# Homo sapiens FBLN2 (Fibulin-2) (entries 1 to 183 of 367)

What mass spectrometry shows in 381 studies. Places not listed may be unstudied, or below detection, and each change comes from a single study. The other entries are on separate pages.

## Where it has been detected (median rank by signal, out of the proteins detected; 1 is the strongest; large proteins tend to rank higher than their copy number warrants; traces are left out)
Tig120 fibroblasts  rank 53 of 3500 (1 study)
valve interstitial cells  rank 120 of 7600 (1 study)
synovial membrane  rank 140 of 7000 (1 study)
lentoid bodies  rank 180 of 8700 (1 study)
testis  rank 97 of 2000 (1 study)
pancreatic tumor stroma  rank 110 of 1900 (1 study)
myospheres  rank 120 of 2500 (1 study)
carotid artery  rank 120 of 2200 (1 study)
dermis  rank 110 of 1800 (2 studies, 68 to 150)
mesangial cells  rank 220 of 6800 (1 study)
dermal fibroblasts  rank 260 of 5700 (8 studies, middle half 190 to 2500)
pancreatic tumor  rank 250 of 5100 (4 studies, 240 to 340)
femoral artery  rank 220 of 3600 (1 study)
midbrain organoids  rank 300 of 6300 (1 study)
left atrium  rank 290 of 5300 (1 study)
right atrium  rank 300 of 5200 (2 studies, 260 to 340)
right atrial appendage  rank 270 of 3900 (1 study)
SGBS preadipocytes  rank 220 of 2600 (1 study)
anus  rank 230 of 2600 (1 study)
left atrial appendage  rank 220 of 2200 (1 study)
aortic valve  rank 300 of 3800 (1 study)
hESC-derived organoids  rank 440 of 7200 (1 study)
thoracic aorta  rank 430 of 6800 (1 study)
carotid atherosclerotic plaque  rank 350 of 4400 (1 study)
fibroblastic foci  rank 270 of 2000 (2 studies, 260 to 280)
skin dermal-epidermal junction  rank 180 of 920 (1 study)
decidua  rank 270 of 1900 (1 study)
medulla-derived Silk-Ovarioids  rank 160 of 580 (1 study)
cortex-derived Silk-Ovarioids  rank 160 of 580 (1 study)
urine  rank 210 of 970 (9 studies, middle half 200 to 260)
skin  rank 340 of 2400 (12 studies, middle half 210 to 700)
HFFF2 cells  rank 580 of 6700 (1 study)
HFF cells infected with parasites (Toxoplasma gondii with Homo sapiens)  rank 460 of 4000 (1 study)
amniotic fluid  rank 310 of 1700 (2 studies, 150 to 470)
pleura  rank 560 of 5500 (1 study)
mitral valve  rank 430 of 3000 (1 study)
liver spheroids  rank 640 of 5900 (1 study)
sural nerve  rank 270 of 920 (1 study)
pancreatic stroma  rank 420 of 2000 (1 study)
urinary bladder  rank 550 of 3100 (2 studies, 500 to 600)
articular chondrocytes  rank 270 of 730 (1 study)
HFFF-TERT fibroblasts (Homo sapiens with Human betaherpesvirus 5)  rank 840 of 7000 (2 studies, 530 to 1200)
metastatic pancreatic ductal adenocarcinoma tumor  rank 850 of 7000 (1 study)
mammary gland  rank 320 of 950 (1 study)
oral squamous cell carcinoma tissue  rank 430 of 1700 (1 study)
lymph node perfusate  rank 410 of 1500 (1 study)
placenta barrier model  rank 900 of 7000 (1 study)
breast  rank 700 of 4200 (4 studies, 180 to 1000)
liver metastasis  rank 920 of 7000 (1 study)
nasal mucosa  rank 700 of 4000 (1 study)
mature scar  rank 420 of 1400 (1 study)
brown adipocytes  rank 620 of 3100 (1 study)
inner annulus fibrosus  rank 360 of 970 (1 study)
lung fibroblasts on scaffold  rank 230 of 390 (1 study)
lung  rank 640 of 3100 (11 studies, middle half 440 to 840)
intracranial artery  rank 240 of 420 (1 study)
melanoma  rank 920 of 6100 (2 studies, 650 to 1200)
cerebrospinal fluid  rank 340 of 820 (18 studies, middle half 250 to 370)
temporal artery  rank 780 of 4200 (1 study)
umbilical artery  rank 270 of 500 (1 study)
myotubes  rank 730 of 3700 (2 studies, 620 to 850)
fibroblasts (Homo sapiens with Murine respirovirus)  rank 1000 of 7300 (1 study)
NP/inner annulus fibrosus  rank 390 of 990 (1 study)
occipital artery  rank 800 of 4200 (1 study)
outer annulus fibrosus  rank 490 of 1500 (1 study)
left ventricle myocardium  rank 670 of 2800 (1 study)
amnion  rank 580 of 2100 (1 study)
skin fibroblasts  rank 800 of 3900 (8 studies, middle half 500 to 1100)
foreskin fibroblasts  rank 910 of 4900 (2 studies, 100 to 1700)
breast tumor  rank 660 of 2500 (6 studies, 230 to 920)
oral squamous cell carcinoma  rank 900 of 4600 (1 study)
fibroblasts  rank 1100 of 6800 (5 studies, 620 to 1400)
infrarenal aorta  rank 650 of 2300 (1 study)
arterial media  rank 350 of 670 (1 study)
HFF-1 cells (Homo sapiens with Human betaherpesvirus 5)  rank 970 of 5100 (1 study)
semen  rank 490 of 1300 (2 studies, 240 to 740)
gastric tumor stroma  rank 550 of 1500 (1 study)
lung tumor  rank 970 of 4700 (5 studies, 290 to 1200)
dermal interstitial fluid  rank 510 of 1300 (1 study)
HCA2 fibroblasts  rank 630 of 2000 (1 study)
iPSC-derived cardioids  rank 970 of 4600 (1 study)
placental villi  rank 820 of 3200 (1 study)
appendix  rank 660 of 2000 (1 study)
nucleus pulposus  rank 430 of 830 (1 study)
tonsil  rank 900 of 3600 (2 studies, 440 to 1300)
head and neck squamous cell carcinoma tumor  rank 1400 of 9200 (1 study)
Merkel cell carcinoma xenograft tumor (Homo sapiens with Mus musculus)  rank 1500 of 11000 (1 study)
adipocytes  rank 830 of 3000 (1 study)
abdominal aorta  rank 370 of 600 (1 study)
iPSC-derived retinal pigment epithelium  rank 1300 of 7600 (1 study)
diffuse intrinsic pontine glioma cells  rank 960 of 3800 (1 study)
heart  rank 820 of 2800 (5 studies, 260 to 2500)
placental villi (Homo sapiens with Zika virus)  rank 880 of 3200 (1 study)
colon  rank 1100 of 4600 (4 studies, 900 to 2100)
Burkitt lymphoma tumor  rank 1100 of 4900 (1 study)
seminal plasma  rank 450 of 780 (1 study)
melanoma tumor  rank 850 of 2700 (1 study)
cardiac fibroblasts  rank 940 of 3200 (2 studies, 600 to 1300)
fibroblasts (Homo sapiens with Human betaherpesvirus 5)  rank 1400 of 6900 (1 study)
craniopharyngioma  rank 1200 of 5300 (1 study)
myocardium  rank 900 of 2800 (1 study)
metastatic tumor  rank 780 of 2100 (1 study)
bone marrow stromal cells  rank 680 of 1600 (1 study)
sonicate fluid  rank 910 of 2700 (1 study)
choroid plexus organoids  rank 1400 of 6300 (1 study)
HFFF-TERT fibroblasts  rank 1400 of 6900 (2 studies, 1200 to 1700)
SCC13 cells  rank 1200 of 4400 (1 study)
muscle-tendon tissue  rank 980 of 3000 (1 study)
ovarian carcinoma  rank 1200 of 4400 (1 study)
thyroid gland  rank 1200 of 4100 (2 studies, 910 to 1400)
BJ-5ta cells  rank 1500 of 6400 (1 study)
heart left ventricle  rank 1400 of 5500 (3 studies, 970 to 1500)
visceral adipose tissue  rank 910 of 2300 (3 studies, 810 to 1100)
endometrium  rank 1200 of 4000 (1 study)
retinal pigment epithelium  rank 1700 of 7100 (1 study)
tumor  rank 1600 of 6200 (1 study)
sperm  rank 1400 of 5000 (5 studies, 930 to 2000)
NCI-H1650 cells  rank 1200 of 3300 (1 study)
subcutaneous adipose tissue  rank 1100 of 3100 (4 studies, 360 to 1700)
teratoma  rank 1200 of 3400 (1 study)
uterosacral ligament  rank 600 of 870 (1 study)
exocrine pancreas parenchyma  rank 1600 of 5900 (1 study)
coronary artery  rank 610 of 880 (1 study)
pancreatic tumor epithelium  rank 1200 of 3200 (1 study)
1411H cells  rank 970 of 2100 (1 study)
ovarian tumor  rank 1800 of 7300 (3 studies, 660 to 5600)
HFFF-TERT fibroblasts (Homo sapiens with Vaccinia virus)  rank 1800 of 6900 (2 studies, 1500 to 2200)
pancreatic neuroendocrine neoplasm  rank 1900 of 7000 (1 study)
skeletal muscle fibers  rank 1000 of 2200 (1 study)
BT-549 cells  rank 1900 of 7000 (3 studies, 1200 to 3900)
left ventricle  rank 1600 of 5000 (5 studies, 670 to 2800)
cardiac organoids  rank 1600 of 5200 (2 studies, 1600 to 1700)
bile duct  rank 1500 of 4600 (1 study)
drain fluid  rank 800 of 1200 (1 study)
thyroid  rank 1000 of 1900 (2 studies, 980 to 1100)
HFF-1 cells  rank 1700 of 5400 (3 studies, 670 to 2000)
adrenal gland  rank 2000 of 6900 (2 studies, 1300 to 2700)
interventricular septum  rank 1800 of 5400 (1 study)
placenta  rank 1200 of 2500 (1 study)
fibroblasts (Homo sapiens with human cytomegalovirus)  rank 2000 of 6600 (1 study)
liver endothelial cells  rank 2300 of 8400 (1 study)
colorectal tumor  rank 1600 of 4000 (5 studies, 870 to 3000)
kidney tubulointerstitium  rank 2100 of 6800 (1 study)
olfactory neuroepithelial cells  rank 1400 of 2900 (1 study)
skeletal muscle myotubes  rank 1500 of 3400 (2 studies, 1000 to 2100)
stem cell-derived cardiomyocyte aggregates  rank 1700 of 4000 (1 study)
iPSC-derived cardiomyocytes  rank 2500 of 8800 (2 studies, 1000 to 3900)
tumor interstitial fluid  rank 1300 of 2200 (1 study)
HFFF-TERT fibroblasts (Homo sapiens with human cytomegalovirus)  rank 2000 of 5800 (1 study)
skeletal muscle  rank 1700 of 4200 (5 studies, 990 to 3200)
cultured adipocytes  rank 2100 of 6000 (1 study)
meninges  rank 1500 of 3100 (1 study)
epidermis of skin equivalent  rank 1700 of 3700 (1 study)
cardiac microtissue  rank 1600 of 3300 (1 study)
paraganglioma  rank 1700 of 3500 (1 study)
HFF-1 cells (Homo sapiens with Monkeypox virus)  rank 1600 of 3000 (1 study)
iPSC-derived endothelial cells  rank 2400 of 6700 (1 study)
trigeminal ganglion  rank 1400 of 2300 (1 study)
HMC3 cells  rank 2700 of 8200 (1 study)
prostate  rank 1500 of 2500 (3 studies, 1300 to 3400)
1BR3-hTERT cells  rank 2600 of 7400 (1 study)
kidney organoids  rank 1800 of 3500 (1 study)
liver  rank 2100 of 4800 (8 studies, middle half 1500 to 2800)
bronchoalveolar lavage fluid  rank 1400 of 2000 (1 study)
ovary  rank 1500 of 2300 (1 study)
olfactory mucosa  rank 1800 of 3300 (1 study)
lymph node  rank 1400 of 2000 (1 study)
embryonic stem cells  rank 2900 of 9000 (1 study)
induced hepatocytes  rank 2400 of 5900 (1 study)
colon mucosa  rank 1900 of 3700 (4 studies, 1400 to 2600)
hepatic stellate cells  rank 2600 of 6400 (1 study)
tear fluid  rank 1900 of 3200 (2 studies)
soleus muscle  rank 2200 of 3600 (1 study)
transplanted colon organoids  rank 3000 of 6700 (1 study)
pancreas  rank 3000 of 6400 (2 studies)
skull  rank 2200 of 3300 (1 study)
iPSC-derived myoblasts  rank 3000 of 5700 (1 study)
HFFF2 cells (Homo sapiens with Human betaherpesvirus 5)  rank 3300 of 6800 (1 study)
cerebral cortex  rank 3000 of 5600 (1 study)
kidney  rank 2600 of 3900 (1 study)
AC16 cells (Homo sapiens with Severe acute respiratory syndrome coronavirus 2)  rank 2700 of 4400 (1 study)
skull bone marrow  rank 2700 of 4300 (1 study)
dental pulp stem cells  rank 2800 of 4400 (1 study)